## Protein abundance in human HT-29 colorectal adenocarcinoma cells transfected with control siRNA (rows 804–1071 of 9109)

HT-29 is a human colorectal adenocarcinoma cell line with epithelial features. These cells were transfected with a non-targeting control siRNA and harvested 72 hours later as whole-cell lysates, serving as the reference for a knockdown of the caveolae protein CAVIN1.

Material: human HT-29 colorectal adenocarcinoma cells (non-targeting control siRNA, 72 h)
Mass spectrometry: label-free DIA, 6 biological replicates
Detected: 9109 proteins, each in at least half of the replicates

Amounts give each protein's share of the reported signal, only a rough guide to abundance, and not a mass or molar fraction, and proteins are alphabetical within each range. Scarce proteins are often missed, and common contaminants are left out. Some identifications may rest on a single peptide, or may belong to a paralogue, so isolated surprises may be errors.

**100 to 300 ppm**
AARS1 (Alanine--tRNA ligase, cytoplasmic); ABCF2 (ATP-binding cassette sub-family F member 2); ACACA (Acetyl-CoA carboxylase 1); ACADVL (Very long-chain specific acyl-CoA dehydrogenase, mitochondrial); ACAT1 (Acetyl-CoA acetyltransferase, mitochondrial); ACOT7 (Cytosolic acyl coenzyme A thioester hydrolase); ACSL3 (Fatty acid CoA ligase Acsl3); ADAM15 (Disintegrin and metalloproteinase domain-containing protein 15); AK2 (Adenylate kinase 2, mitochondrial); AK3 (GTP:AMP phosphotransferase AK3, mitochondrial); AKR1A1 (Aldo-keto reductase family 1 member A1); ANXA7 (Annexin A7); AP1B1 (AP-1 complex subunit beta-1); AP1G1 (AP-1 complex subunit gamma-1); API5 (Apoptosis inhibitor 5); ARHGAP1 (Rho GTPase-activating protein 1); ARHGEF1 (Rho guanine nucleotide exchange factor 1); ARL1 (ADP-ribosylation factor-like protein 1); ARL6IP5 (PRA1 family protein 3); ATP11A (Phospholipid-transporting ATPase IH); ATP5ME (ATP synthase F(0) complex subunit e, mitochondrial); ATP6V1A (V-type proton ATPase catalytic subunit A); BAG6 (Large proline-rich protein BAG6); BCLAF1 (Bcl-2-associated transcription factor 1); BLVRB (Flavin reductase (NADPH)); BUB3 (Mitotic checkpoint protein BUB3); BYSL (Bystin); BZW1 (eIF5-mimic protein 2); CAMSAP1 (Calmodulin-regulated spectrin-associated protein 1).
CAPN2 (Calpain-2 catalytic subunit); CARHSP1 (Calcium-regulated heat-stable protein 1); CARS1 (Cysteine--tRNA ligase, cytoplasmic); CBR3 (Carbonyl reductase [NADPH] 3); CD151 (CD151 antigen); CD59 (CD59 glycoprotein); CD63 (CD63 antigen); CDC37 (Hsp90 co-chaperone Cdc37); CNP (2',3'-cyclic-nucleotide 3'-phosphodiesterase); CNPY2 (Protein canopy homolog 2); COPG1 (Coatomer subunit gamma-1); COPZ1 (Coatomer subunit zeta-1); CORO1C (Coronin-1C); COX7A2 (Cytochrome c oxidase subunit 7A2, mitochondrial); CTNNBL1 (Beta-catenin-like protein 1); CTPS1 (CTP synthase 1); CTSB (Cathepsin B); CYB5B (Cytochrome b5 type B); CYFIP1 (Cytoplasmic FMR1-interacting protein 1); DBNL (Drebrin-like protein); DCPS (m7GpppX diphosphatase); DCTPP1 (dCTP pyrophosphatase 1); DDAH2 (Putative hydrolase DDAH2); DDX1 (ATP-dependent RNA helicase DDX1); DDX18 (ATP-dependent RNA helicase DDX18); DDX46 (Probable ATP-dependent RNA helicase DDX46); DDX50 (ATP-dependent RNA helicase DDX50); DKC1 (H/ACA ribonucleoprotein complex subunit DKC1); DLAT (Dihydrolipoyllysine-residue acetyltransferase component of pyruvate dehydrogenase complex, mitochondrial).
DNAJA1 (DnaJ homolog subfamily A member 1); DNM1L (Dynamin-1-like protein); DNM3 (Dynamin-3); DNPEP (Aspartyl aminopeptidase); DPM1 (Dolichol-phosphate mannosyltransferase subunit 1); DPP3 (Dipeptidyl peptidase 3); DUT (Deoxyuridine 5'-triphosphate nucleotidohydrolase, mitochondrial); DYNC1H1 (Cytoplasmic dynein 1 heavy chain 1); DYNLL1 (Dynein light chain 1, cytoplasmic); ECI1 (Enoyl-CoA delta isomerase 1, mitochondrial); EDF1 (Endothelial differentiation-related factor 1); EIF2AK2 (Interferon-induced, double-stranded RNA-activated protein kinase); EIF3A (Eukaryotic translation initiation factor 3 subunit A); EIF3D (Eukaryotic translation initiation factor 3 subunit D); EIF3E (Eukaryotic translation initiation factor 3 subunit E); EIF3F (Eukaryotic translation initiation factor 3 subunit F); EIF3I (Eukaryotic translation initiation factor 3 subunit I); EIF3M (Eukaryotic translation initiation factor 3 subunit M); EIF4A3 (Eukaryotic initiation factor 4A-III); EIF4G2 (Eukaryotic translation initiation factor 4 gamma 2); EIF5 (Eukaryotic translation initiation factor 5); ELMO3 (Engulfment and cell motility protein 3); ELOB (Elongin-B); EMD (Emerin); ERGIC1 (Endoplasmic reticulum-Golgi intermediate compartment protein 1); ERP44 (Endoplasmic reticulum resident protein 44); FARSA (Phenylalanine--tRNA ligase alpha subunit); FH (Fumarate hydratase, mitochondrial); FKBP15 (FK506-binding protein 15).
FKBP2 (Peptidyl-prolyl cis-trans isomerase FKBP2); FKBP3 (Peptidyl-prolyl cis-trans isomerase FKBP3); FLNC (Filamin-C); FUBP3 (Far upstream element-binding protein 3); GARS1 (Glycine--tRNA ligase); GCN1 (Stalled ribosome sensor GCN1); GDI1 (Rab GDP dissociation inhibitor alpha); GFM1 (Elongation factor G, mitochondrial); GFUS (GDP-L-fucose synthase); GNAI2 (Guanine nucleotide-binding protein G(i) subunit alpha-2); GNAI3 (Guanine nucleotide-binding protein G(i) subunit alpha-3); GNB1 (Guanine nucleotide-binding protein G(I)/G(S)/G(T) subunit beta-1); GNL3 (Guanine nucleotide-binding protein-like 3); GNPDA1 (Glucosamine-6-phosphate deaminase 1); GNPNAT1 (Glucosamine 6-phosphate N-acetyltransferase); GOT1 (Aspartate aminotransferase, cytoplasmic); HCFC1 (Host cell factor 1); HINT1 (Adenosine 5'-monophosphoramidase HINT1); HNRNPA0 (Heterogeneous nuclear ribonucleoprotein A0); HPRT1 (Hypoxanthine-guanine phosphoribosyltransferase); HSDL2 (Hydroxysteroid dehydrogenase-like protein 2); HSPA4L (Heat shock 70 kDa protein 4L); HSPBP1 (Hsp70-binding protein 1); HTATIP2 (Protein HTATIP2); HUWE1 (E3 ubiquitin-protein ligase HUWE1); IDH3A (Isocitrate dehydrogenase [NAD] subunit alpha, mitochondrial); IMMT (MICOS complex subunit MIC60); IMPA1 (Inositol monophosphatase 1); IPO4 (Importin-4).
JPT1 (Jupiter microtubule associated homolog 1); KARS1 (Lysine--tRNA ligase); KIF5B (Kinesin-1 heavy chain); KPNA2 (Importin subunit alpha-1); LACTB2 (Endoribonuclease LACTB2); LARP1 (La-related protein 1); LARS1 (Leucine--tRNA ligase, cytoplasmic); LCN2 (Neutrophil gelatinase-associated lipocalin); LIG3 (DNA ligase 3); LRRFIP1 (Leucine-rich repeat flightless-interacting protein 1); LSM3 (U6 snRNA-associated Sm-like protein LSm3); LUC7L2 (Putative RNA-binding protein Luc7-like 2); MAT2B (Methionine adenosyltransferase 2 subunit beta); MCM6 (DNA replication licensing factor MCM6); MCM7 (DNA replication licensing factor MCM7); MCTS1 (Malignant T-cell-amplified sequence 1); MGA (MAX gene-associated protein); MKI67 (Proliferation marker protein Ki-67); MRPL45 (Large ribosomal subunit protein mL45); MRPS34 (Small ribosomal subunit protein mS34); MRTO4 (mRNA turnover protein 4 homolog); MYADM (Myeloid-associated differentiation marker); MYBBP1A (Myb-binding protein 1A); MYDGF (Myeloid-derived growth factor); MYO6 (Unconventional myosin-VI); NAA50 (N-alpha-acetyltransferase 50); NAPRT (Nicotinate phosphoribosyltransferase); NCBP1 (Nuclear cap-binding protein subunit 1); NDRG3 (Protein NDRG3).
NEDD8 (Ubiquitin-like protein NEDD8); NIT2 (Omega-amidase NIT2); NOP2 (28S rRNA (cytosine(4447)-C(5))-methyltransferase); NOP58 (Nucleolar protein 58); NUDT5 (ADP-sugar pyrophosphatase); NUMA1 (Nuclear mitotic apparatus protein 1); NUP93 (Nuclear pore complex protein Nup93); OAS3 (2'-5'-oligoadenylate synthase 3); OCIAD2 (OCIA domain-containing protein 2); OGDH (2-oxoglutarate dehydrogenase complex component E1); OSBP (Oxysterol-binding protein 1); OSTF1 (Osteoclast-stimulating factor 1); PAK1 (Serine/threonine-protein kinase PAK 1); PAK2 (Serine/threonine-protein kinase PAK 2); PBDC1 (Protein PBDC1); PCMT1 (Protein-L-isoaspartate(D-aspartate) O-methyltransferase); PCNP (PEST proteolytic signal-containing nuclear protein); PDAP1 (28 kDa heat- and acid-stable phosphoprotein); PDCD5 (Programmed cell death protein 5); PDHA1 (Pyruvate dehydrogenase E1 component subunit alpha, somatic form, mitochondrial); PDLIM5 (PDZ and LIM domain protein 5); PEPD (Xaa-Pro dipeptidase); PFDN5 (Prefoldin subunit 5); PFDN6 (Prefoldin subunit 6); PFKM (ATP-dependent 6-phosphofructokinase, muscle type); PLOD1 (Procollagen-lysine,2-oxoglutarate 5-dioxygenase 1); PLS3 (Plastin-3); PMM2 (Phosphomannomutase 2); PNPT1 (Polyribonucleotide nucleotidyltransferase 1, mitochondrial).
PPAT (Amidophosphoribosyltransferase); PPIH (Peptidyl-prolyl cis-trans isomerase H); PPM1G (Protein phosphatase 1G); PPP1R7 (Protein phosphatase 1 regulatory subunit 7); PPP2CA (Serine/threonine-protein phosphatase 2A catalytic subunit alpha isoform); PRDX4 (Peroxiredoxin-4); PSMA2 (Proteasome subunit alpha type-2); PSMB3 (Proteasome subunit beta type-3); PSMB5 (Proteasome subunit beta type-5); PSMC2 (26S proteasome regulatory subunit 7); PSMC4 (26S proteasome regulatory subunit 6B); PSMC6 (26S proteasome regulatory subunit 10B); PSMD1 (26S proteasome non-ATPase regulatory subunit 1); PSMD12 (26S proteasome non-ATPase regulatory subunit 12); PSMD13 (26S proteasome non-ATPase regulatory subunit 13); PSMD7 (26S proteasome non-ATPase regulatory subunit 7); PSME2 (Proteasome activator complex subunit 2); PSPC1 (Paraspeckle component 1); PSPH (Phosphoserine phosphatase); PTPA (Serine/threonine-protein phosphatase 2A activator); PUF60 (Poly(U)-binding-splicing factor PUF60); PYCARD (Apoptosis-associated speck-like protein containing a CARD); PYCR1 (Pyrroline-5-carboxylate reductase 1, mitochondrial); RAB10 (Ras-related protein Rab-10); RAB14 (Ras-related protein Rab-14); RAB5C (Ras-related protein Rab-5C); RAB6A (Ras-related protein Rab-6A); RBM14 (RNA-binding protein 14); RBM3 (RNA-binding protein 3).
RCN1 (Reticulocalbin-1); RHEB (GTP-binding protein Rheb); ROCK2 (Rho-associated protein kinase 2); RPA1 (Replication protein A 70 kDa DNA-binding subunit); RPRD1B (Regulation of nuclear pre-mRNA domain-containing protein 1B); RPS29 (Small ribosomal subunit protein uS14); SDHA (Succinate dehydrogenase [ubiquinone] flavoprotein subunit, mitochondrial); SDHB (Succinate dehydrogenase [ubiquinone] iron-sulfur subunit, mitochondrial); SEC22B (Vesicle-trafficking protein SEC22b); SEC61A1 (Protein transport protein Sec61 subunit alpha isoform 1); SELENBP1 (Methanethiol oxidase); SEPTIN7 (Septin-7); SF3A1 (Splicing factor 3A subunit 1); SHTN1 (Shootin-1); SLC25A11 (Mitochondrial 2-oxoglutarate/malate carrier protein); SLC25A13 (Electrogenic aspartate/glutamate antiporter SLC25A13, mitochondrial); SLC25A24 (Mitochondrial adenyl nucleotide antiporter SLC25A24); SLC35B2 (Adenosine 3'-phospho 5'-phosphosulfate transporter 1); SLIRP (SRA stem-loop-interacting RNA-binding protein, mitochondrial); SMARCA5 (SWI/SNF-related matrix-associated actin-dependent regulator of chromatin subfamily A member 5); SMC1A (Structural maintenance of chromosomes protein 1A); SMU1 (WD40 repeat-containing protein SMU1); SPCS2 (Signal peptidase complex subunit 2); SRP9 (Signal recognition particle 9 kDa protein); SRRM2 (Serine/arginine repetitive matrix protein 2); SRRT (Serrate RNA effector molecule homolog); STARD10 (START domain-containing protein 10); STAU1 (Double-stranded RNA-binding protein Staufen homolog 1); STRAP (Serine-threonine kinase receptor-associated protein).
SUCLA2 (Succinate--CoA ligase [ADP-forming] subunit beta, mitochondrial); SUMO1 (Small ubiquitin-related modifier 1); SURF4 (Surfeit locus protein 4); SYNGR2 (Synaptogyrin-2); SYNRG (Synergin gamma); TAGLN3 (Transgelin-3); TARDBP (TAR DNA-binding protein 43); TATDN1 (Deoxyribonuclease TATDN1); THEM6 (Protein THEM6); THRAP3 (Thyroid hormone receptor-associated protein 3); TM9SF4 (Transmembrane 9 superfamily member 4); TMED10 (Transmembrane emp24 domain-containing protein 10); TMED9 (Transmembrane emp24 domain-containing protein 9); TMEM33 (Transmembrane protein 33); TMOD3 (Tropomodulin-3); TMX1 (Thioredoxin-related transmembrane protein 1); TPD52 (Tumor protein D52); TRA2B (Transformer-2 protein homolog beta); TSN (Translin); TST (Thiosulfate sulfurtransferase); TUBA1C (Tubulin alpha-1C chain); TXNRD1 (Thioredoxin reductase 1, cytoplasmic); U2SURP (U2 snRNP-associated SURP motif-containing protein); UBA6 (Ubiquitin-like modifier-activating enzyme 6); UBR4 (E3 ubiquitin-protein ligase UBR4); UFD1 (Ubiquitin recognition factor in ER-associated degradation protein 1); UGT1A10 (UDP-glucuronosyltransferase 1A10); UMPS (Uridine 5'-monophosphate synthase); UQCRFS1P1 (Putative cytochrome b-c1 complex subunit Rieske-like protein 1).
UQCRQ (Cytochrome b-c1 complex subunit 8); USO1 (General vesicular transport factor p115); VCL (Vinculin); XRN2 (5'-3' exoribonuclease 2); YARS1 (Tyrosine--tRNA ligase, cytoplasmic); YBX3 (Y-box-binding protein 3); YWHAH (14-3-3 protein eta).